Slc25a53 (Solute carrier family 25, member 53), Mus musculus [A2AF28]

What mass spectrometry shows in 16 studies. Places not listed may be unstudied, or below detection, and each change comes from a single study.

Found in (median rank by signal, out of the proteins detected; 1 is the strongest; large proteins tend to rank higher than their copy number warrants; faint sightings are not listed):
- cortex [rank 3500 of 6700 (1 study)]
- spleen B cells [rank 3600 of 5900 (2 studies, 3600 to 3700)]
- pancreatic islets [rank 4200 of 7200 (2 studies, 3400 to 5000)]
- hippocampal neurons [rank 4500 of 8000 (1 study)]
- hippocampus [rank 4600 of 7600 (2 studies, 3500 to 5600)]
- cerebellum [rank 4400 of 6900 (1 study)]
- MIN6 cells [rank 5200 of 8300 (1 study)]
- thalamus [rank 5400 of 8800 (1 study)]
- cortical neurons [rank 5400 of 8600 (1 study)]
- primary neurons [rank 5600 of 9200 (1 study)]
- brain [rank 5600 of 9100 (2 studies, 4400 to 6800)]
- cerebral cortex [rank 5900 of 8600 (1 study)]

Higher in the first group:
- Myc knockout vs control — splenic follicular B cells from mice, sorted and activated in culture with anti-IgM and IL-4 for 24 h — 1.5x (n=3)
- MYCi361 vs untreated, both activated — primary B cells from mouse lymph nodes — 2.4x (n=3)

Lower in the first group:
- activated vs naive — primary B cells from mouse lymph nodes — 3x (n=3)
- anti-CD40 (40 h) vs naive — B cells purified from lymph nodes of adult C57BL/6 mice — 1.6x (n=3)
- anti-CD40 + IL-4 (40 h) vs naive — B cells purified from lymph nodes of adult C57BL/6 mice — 1.6x (n=3)
- anti-IgM (40 h) vs naive — B cells purified from lymph nodes of adult C57BL/6 mice — 13x (n=3)
- anti-IgM + anti-CD40 (40 h) vs naive — B cells purified from lymph nodes of adult C57BL/6 mice — 17x (n=3); this study has 2 more such comparisons
- CD3/CD28 stimulation for 48 h vs not stimulated, Foxk1 knockout — CD8+ T cells from wild-type mice — quantified only in KO unstimulated (n=4)